Gallus gallus XP_046758029.1 – 60S ribosomal protein L38 isoform X1

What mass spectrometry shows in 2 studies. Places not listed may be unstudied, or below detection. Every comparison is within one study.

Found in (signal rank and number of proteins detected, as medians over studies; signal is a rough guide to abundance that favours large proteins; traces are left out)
egg tooth	rank 280 of 1400 (1 study)
upper beak epithelium	rank 340 of 1500 (1 study)
DF-1 cells (Gallus gallus with Infectious bursal disease virus)	rank 500 of 2900 (1 study)
DF-1 cells	rank 780 of 2800 (1 study)